Homo sapiens Protein transport protein Sec61 subunit gamma (SEC61G) (entries 1 to 215 of 431)

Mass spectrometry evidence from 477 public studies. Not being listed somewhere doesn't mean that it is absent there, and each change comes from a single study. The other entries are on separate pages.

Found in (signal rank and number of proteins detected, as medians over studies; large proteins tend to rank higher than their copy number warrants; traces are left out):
amniotic fluid cells [no. 150 of 2700 (1 study)]
Huh-7 Lunet cells [no. 180 of 2700 (1 study)]
Huh7 cells [no. 400 of 8200 (5 studies, 320 to 3700)]
SCC-25 cells [no. 270 of 3300 (1 study)]
articular chondrocytes [no. 410 of 7200 (1 study)]
endothelial colony forming cells [no. 440 of 8300 (1 study)]
liver endothelial cells [no. 470 of 8400 (1 study)]
blood outgrowth endothelial cells [no. 470 of 8300 (1 study)]
cardiac endothelial cells [no. 470 of 8400 (1 study)]
aortic endothelial cells [no. 510 of 8600 (1 study)]
kidney endothelial cells [no. 510 of 8500 (1 study)]
brain endothelial cells [no. 540 of 8500 (1 study)]
HSC-6 cells [no. 360 of 3200 (1 study)]
lung endothelial cells [no. 590 of 8500 (1 study)]
fibroblasts [no. 450 of 4700 (2 studies, 430 to 470)]
cholangiocytes [no. 580 of 7500 (1 study)]
AC16 cells [no. 540 of 6500 (2 studies, 390 to 690)]
high-grade glioma [no. 380 of 2300 (1 study)]
iPSC-derived endothelial cells [no. 680 of 6700 (1 study)]
KM12 cells [no. 720 of 6700 (1 study)]
HUVEC [no. 820 of 8500 (3 studies, 550 to 2000)]
bile duct [no. 620 of 4600 (1 study)]
HEK293 Flp-In cells [no. 920 of 8400 (1 study)]
MRC-5 cells [no. 500 of 2400 (2 studies, 180 to 820)]
hepatic stellate cells [no. 840 of 6400 (1 study)]
bone marrow mesenchymal progenitor cells [no. 610 of 3500 (1 study)]
colon cancer cells [no. 850 of 6100 (1 study)]
breast [no. 940 of 7300 (1 study)]
HK-2 cells [no. 750 of 4600 (2 studies, 190 to 1300)]
CD4+ T cells [no. 980 of 7700 (3 studies, 750 to 1800)]
PSN1 cells [no. 1100 of 8900 (1 study)]
jejunal enteroids [no. 920 of 6700 (1 study)]
jejunal enterocytes [no. 880 of 6200 (1 study)]
adipose-derived stem cells [no. 630 of 3100 (1 study)]
umbilical vein endothelial cells [no. 870 of 5400 (3 studies, 570 to 1400)]
pluripotent stem cells [no. 900 of 5600 (1 study)]
prostate cancer cells [no. 1200 of 9600 (1 study)]
glioblastoma stem cells [no. 610 of 2500 (1 study)]
neural progenitor cells [no. 1100 of 7500 (2 studies, 1000 to 1100)]
skin organoid epidermis [no. 1000 of 7100 (1 study)]
CuFi-5 cells [no. 760 of 3700 (1 study)]
lung adenocarcinoma cells [no. 1100 of 7100 (2 studies, 620 to 1500)]
jejunal mucosa [no. 1000 of 6400 (1 study)]
HepG2 cells [no. 1100 of 6700 (9 studies, middle half 670 to 1400)]
HaCaT cells [no. 1000 of 5800 (3 studies, 550 to 3900)]
Huh7 xenograft tumor (Homo sapiens with Mus musculus) [no. 900 of 4400 (1 study)]
OVCAR-3 cells [no. 1300 of 8700 (2 studies, 610 to 1900)]
iPSC-derived cardiomyocytes [no. 1100 of 6100 (4 studies, 790 to 1700)]
primary hepatocytes [no. 1000 of 5400 (2 studies, 740 to 1300)]
blastocyst [no. 1100 of 5800 (1 study)]
MCF10A cells [no. 1200 of 7400 (3 studies, 790 to 4100)]
2-cell embryo [no. 1100 of 6100 (1 study)]
monocyte-derived macrophages [no. 1100 of 5800 (4 studies, 720 to 3800)]
MIA PaCa-2 cells [no. 1200 of 6800 (3 studies, 1200 to 2800)]
SK-N-BE(2)-C cells [no. 1000 of 4700 (1 study)]
HCC1937 cells [no. 940 of 4100 (1 study)]
hepatocytes [no. 960 of 4100 (5 studies, 640 to 1500)]
liver sinusoidal endothelial cells [no. 1300 of 6800 (1 study)]
iPSC-derived midbrain progenitor cells [no. 1300 of 6700 (1 study)]
PEO1 cells [no. 1200 of 6300 (1 study)]
gingival fibroblasts (Homo sapiens with Human alphaherpesvirus 1) [no. 1100 of 5200 (1 study)]
RPE1 cells [no. 970 of 3700 (2 studies, 350 to 1600)]
SK-BR-3 cells [no. 920 of 3200 (1 study)]
SW1463 cells [no. 1500 of 8600 (1 study)]
MEG-01 cells [no. 1400 of 7300 (2 studies, 830 to 2000)]
myotubes [no. 820 of 2500 (1 study)]
lung tumor [no. 1400 of 6800 (2 studies, 1200 to 1500)]
neural stem cells [no. 1500 of 8400 (2 studies, 1400 to 1700)]
keratinocytes [no. 1100 of 4500 (2 studies)]
germinal vesicle oocytes [no. 1300 of 6000 (1 study)]
dermal fibroblasts [no. 1200 of 5300 (8 studies, middle half 1000 to 1700)]
HT-29 cells [no. 1700 of 9400 (2 studies, 630 to 2700)]
Flp-In 293 cells [no. 1500 of 7700 (1 study)]
HT-1080 cells [no. 1200 of 5000 (3 studies, 1200 to 5300)]
SK-MEL-239 cells [no. 1200 of 4700 (1 study)]
coronary artery smooth muscle cells [no. 1100 of 3600 (2 studies, 860 to 1300)]
HL-60 cells [no. 1300 of 5400 (3 studies, 980 to 3900)]
trophectoderm-like cells [no. 1600 of 8600 (1 study)]
A2780 cells [no. 1500 of 7600 (2 studies, 900 to 2200)]
K562 cells [no. 1500 of 6900 (9 studies, middle half 1300 to 2500)]
diffuse intrinsic pontine glioma cells [no. 920 of 2600 (1 study)]
skin fibroblasts [no. 1200 of 4400 (5 studies, 390 to 2400)]
cultured cancer cells [no. 1700 of 8300 (1 study)]
hepatocyte spheroids [no. 1100 of 3700 (1 study)]
OV231 cells [no. 1600 of 7200 (1 study)]
intracellular in epithelial cells (Pseudomonas aeruginosa with Homo sapiens) [no. 1200 of 4200 (1 study)]
trophectoderm stem cells [no. 1100 of 3000 (1 study)]
LN-18 cells [no. 920 of 2300 (1 study)]
MCF-7 cells [no. 1500 of 6200 (12 studies, middle half 1300 to 1900)]
induced pluripotent stem cells [no. 1700 of 7600 (8 studies, middle half 1300 to 2100)]
distal colon [no. 780 of 1600 (1 study)]
22Rv1 cells [no. 1500 of 5400 (4 studies, 820 to 2900)]
HFF-1 cells [no. 1500 of 5400 (3 studies, 610 to 2600)]
colorectal tumor [no. 1800 of 8000 (2 studies, 1800 to 1900)]
hepatic progenitor cells [no. 1200 of 3400 (1 study)]
DLD-1 cells [no. 1700 of 6600 (5 studies, 460 to 2100)]
HEK293 cells [no. 1600 of 6100 (19 studies, middle half 890 to 2700)]
brain microvascular endothelial cells [no. 1700 of 6500 (2 studies, 860 to 2500)]
MKN45 cells [no. 1000 of 2400 (1 study)]
NUGC-4 cells [no. 1000 of 2300 (1 study)]
T-REx-293 cells [no. 1800 of 7100 (2 studies, 1200 to 2400)]
bone marrow mesenchymal stromal cells [no. 1600 of 5800 (1 study)]
A549-ACE2 cells [no. 1600 of 5100 (1 study)]
BJ-5ta cells [no. 1700 of 6400 (1 study)]
myospheres [no. 1100 of 2500 (1 study)]
Panc-1 cells [no. 1800 of 6600 (3 studies, 1000 to 3600)]
HFF-1 cells (Homo sapiens with Human betaherpesvirus 5) [no. 1600 of 5100 (1 study)]
liver [no. 1600 of 4900 (11 studies, middle half 820 to 2700)]
iPSC-derived neurons [no. 1900 of 6900 (5 studies, 960 to 3700)]
epidermis of skin equivalent [no. 1400 of 3700 (1 study)]
A375 cells [no. 1700 of 5500 (9 studies, middle half 1200 to 2000)]
macrophages [no. 1400 of 3900 (1 study)]
teratoma [no. 1300 of 3400 (1 study)]
HMC3 cells [no. 2100 of 8100 (2 studies, 1800 to 2300)]
RPMI-8226 cells [no. 1800 of 6200 (2 studies, 380 to 3300)]
MD55A3 cells [no. 2000 of 7700 (1 study)]
HMEC-1 cells [no. 1300 of 3300 (1 study)]
HAP1 cells [no. 2000 of 7300 (6 studies, 280 to 3000)]
A549-ACE2 cells (Homo sapiens with Severe acute respiratory syndrome coronavirus 2) [no. 1700 of 5200 (1 study)]
HFE145 cells [no. 1100 of 2400 (1 study)]
H1975 cells [no. 1300 of 3000 (1 study)]
hepatocyte-like cells [no. 1400 of 3300 (1 study)]
OCI-AML3 cells [no. 1500 of 4100 (1 study)]
iPSC-derived astrocytes [no. 2000 of 6800 (2 studies, 560 to 3400)]
C3A cells [no. 1400 of 3400 (1 study)]
tumor-associated macrophages [no. 1700 of 4700 (2 studies, 1200 to 2200)]
ERα-CALUX cells [no. 1700 of 4700 (1 study)]
OVCAR-8 cells [no. 1600 of 4100 (2 studies, 1300 to 1900)]
cardiac fibroblasts [no. 1400 of 3200 (2 studies, 1200 to 1600)]
DAOY cells [no. 1900 of 5900 (2 studies, 810 to 3100)]
BeWo b30 cells [no. 1600 of 4000 (1 study)]
pancreas [no. 1300 of 2600 (4 studies, 390 to 2100)]
bone marrow plasma cells [no. 1800 of 4900 (2 studies, 550 to 3000)]
brain organoids (Homo sapiens with Oropouche virus) [no. 1800 of 5200 (1 study)]
U2OS cells [no. 2000 of 6400 (9 studies, middle half 740 to 2300)]
RD cells [no. 2300 of 7700 (2 studies, 1600 to 3000)]
astrocytes (Homo sapiens with Severe acute respiratory syndrome coronavirus 2) [no. 2000 of 5600 (1 study)]
paraganglioma [no. 1500 of 3500 (1 study)]
peripheral blood AML blasts [no. 2000 of 5500 (1 study)]
kidney organoids [no. 1600 of 3800 (2 studies, 1000 to 2300)]
astrocytes (Homo sapiens with Human immunodeficiency virus 1 with Severe acute respiratory syndrome coronavirus 2) [no. 2000 of 5600 (1 study)]
frontal lobe [no. 1500 of 3000 (1 study)]
KYSE-270 cells [no. 2400 of 8300 (1 study)]
peripheral blood leukemia cells [no. 2000 of 5600 (3 studies, 1900 to 3000)]
1411H cells [no. 1200 of 2100 (1 study)]
intestinal organoid monolayers (Homo sapiens with microbial community) [no. 2200 of 6300 (1 study)]
Jurkat cells [no. 2200 of 6800 (9 studies, middle half 1600 to 3200)]
Calu-3 cells (Homo sapiens with Severe acute respiratory syndrome coronavirus 2) [no. 2100 of 5800 (2 studies, 1900 to 2200)]
sperm [no. 1800 of 4500 (4 studies, 920 to 5200)]
granulosa cells [no. 1900 of 4600 (1 study)]
synovial fibroblasts [no. 2100 of 6000 (1 study)]
KGN cells [no. 1900 of 4600 (2 studies, 1200 to 2600)]
MV4-11 cells [no. 2400 of 7400 (3 studies, 1100 to 3900)]
HEK293T cells [no. 2200 of 5800 (19 studies, middle half 1100 to 2800)]
EA.hy926 cells [no. 2500 of 7900 (2 studies, 1600 to 3400)]
MM.1S cells [no. 2100 of 5400 (5 studies, 600 to 3200)]
OV81.2 cells [no. 2400 of 7200 (1 study)]
skeletal muscle myotubes [no. 1700 of 3400 (2 studies, 1600 to 1700)]
left ventricle [no. 2300 of 6200 (3 studies, 1800 to 2600)]
naive pluripotent stem cells [no. 1900 of 4300 (1 study)]
thoracic aorta [no. 2400 of 6800 (1 study)]
MDA-MB-231 cells [no. 2000 of 4700 (13 studies, middle half 1200 to 2800)]
placental villi [no. 1700 of 3200 (1 study)]
CD8+ T cell clones [no. 1600 of 2800 (1 study)]
vertebra [no. 2300 of 5700 (1 study)]
kidney cortex [no. 2400 of 6200 (1 study)]
placental villi (Homo sapiens with Zika virus) [no. 1700 of 3200 (1 study)]
AGS cells [no. 2200 of 5300 (3 studies, 1600 to 2400)]
ovarian tumor [no. 2600 of 7300 (3 studies, 1000 to 3700)]
aortic smooth muscle cells [no. 2200 of 5300 (1 study)]
OE33 cells [no. 2200 of 5500 (1 study)]
HepAD38 cells [no. 2000 of 4400 (1 study)]
H460 cells [no. 1700 of 3000 (1 study)]
SW480 cells [no. 2700 of 7900 (3 studies, 2700 to 5500)]
AsPC-1 cells [no. 2500 of 6700 (1 study)]
PC-3 cells [no. 2500 of 6600 (2 studies, 1700 to 3300)]
RH36 cells [no. 2000 of 4300 (1 study)]
enteroids [no. 2500 of 6300 (1 study)]
HSMM-C3 cells [no. 2000 of 4100 (1 study)]
ChiPS4 cells [no. 1900 of 3900 (1 study)]
LUHMES cells [no. 2100 of 4700 (2 studies, 1600 to 2700)]
H1944 cells [no. 1600 of 2700 (1 study)]
H4 neuroglioma cells [no. 1800 of 3500 (1 study)]
astrocytes [no. 2400 of 5600 (1 study)]
intestinal epithelial cell monolayers [no. 2300 of 5500 (1 study)]
RKO cells [no. 2300 of 5100 (2 studies, 1600 to 2900)]
DKFZ-BT66 cells [no. 2400 of 5700 (1 study)]
AML blasts [no. 2300 of 5000 (1 study)]
gastric cancer cell lines [no. 2800 of 7500 (1 study)]
LPS141 cells [no. 2900 of 8200 (1 study)]
KMS-34 cells [no. 2200 of 4700 (1 study)]
A431 cells [no. 2600 of 6200 (4 studies, 220 to 4800)]
iPS cells [no. 2200 of 4300 (3 studies, 1000 to 2400)]
H9 embryonic stem cells [no. 2200 of 4600 (1 study)]
Ramos cells [no. 2500 of 5500 (2 studies, 1800 to 3100)]
podocytes [no. 1600 of 2400 (1 study)]
HCT116 cells [no. 2500 of 5700 (16 studies, middle half 2200 to 3900)]
MelJuso cells [no. 2000 of 3400 (1 study)]
CD8+ T cells [no. 1700 of 2600 (1 study)]
CD34+ bone marrow cells [no. 2200 of 4100 (1 study)]
BLM cells [no. 3000 of 7700 (1 study)]
foreskin fibroblasts [no. 1900 of 3000 (3 studies, 410 to 6000)]
VCaP cells [no. 2900 of 7100 (1 study)]
SK-N-BE(2) cells [no. 2800 of 6800 (2 studies, 1900 to 3700)]
HEK293A cells [no. 2300 of 4400 (1 study)]
organotypic epidermis [no. 2800 of 6700 (1 study)]
SK-MEL-2 cells [no. 3100 of 8000 (1 study)]
H4 cells [no. 2500 of 5100 (1 study)]
femoral artery [no. 2100 of 3600 (1 study)]
low-grade serous ovarian cancer cells [no. 2000 of 3400 (1 study)]
THP-1 macrophages [no. 2500 of 5100 (2 studies, 1800 to 3200)]
mesenchymal stem cells [no. 2400 of 4800 (4 studies, 950 to 4200)]
DKFZ-BT40 cells [no. 2600 of 5600 (1 study)]
SW1990 cells [no. 2900 of 7000 (1 study)]
dermal lymphatic endothelial cells [no. 2400 of 4600 (1 study)]